CS, Citrate synthase in Macaca mulatta [G7N7C4]

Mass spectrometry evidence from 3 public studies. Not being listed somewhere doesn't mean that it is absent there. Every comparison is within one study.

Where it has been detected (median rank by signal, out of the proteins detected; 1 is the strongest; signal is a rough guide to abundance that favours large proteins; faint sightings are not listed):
• heart — no. 39 of 3300 (1 study)
• adrenal gland — no. 82 of 7100 (1 study)
• hypothalamus — no. 87 of 6100 (1 study)
• frontal pole — no. 100 of 6000 (1 study)
• duodenum — no. 120 of 5900 (1 study)
• superior temporal gyrus — no. 120 of 6000 (1 study)
• thymus — no. 130 of 6800 (1 study)
• primary visual cortex — no. 59 of 1200 (1 study)
• supramarginal gyrus — no. 140 of 6200 (1 study)
• kidney — no. 140 of 5900 (1 study)
• hippocampus — no. 140 of 5800 (1 study)
• dorsolateral prefrontal cortex — no. 61 of 1100 (1 study)
• cecum — no. 160 of 6500 (1 study)
• ileocecum — no. 160 of 5300 (1 study)
• entorhinal cortex — no. 83 of 1300 (1 study)
• skeletal muscle — no. 120 of 2000 (1 study)
• stomach — no. 260 of 6600 (1 study)
• thyroid gland — no. 260 of 5000 (1 study)
• pituitary gland — no. 330 of 7200 (1 study)
• spleen — no. 320 of 6400 (1 study)
• carotid artery — no. 270 of 4500 (1 study)
• skin of back — no. 320 of 5300 (1 study)
• femoral artery — no. 330 of 3500 (1 study)
• ovary — no. 370 of 4400 (1 study)
• lung — no. 460 of 6200 (1 study)
• pancreas — no. 440 of 5300 (1 study)
• uterus — no. 430 of 4800 (1 study)
• liver — no. 590 of 4900 (1 study)
• femoral vein — no. 530 of 3300 (1 study)
• seminal plasma — no. 530 of 1600 (1 study)
• aortic arch — no. 1300 of 4800 (1 study)
• facial skin — no. 1200 of 3400 (1 study)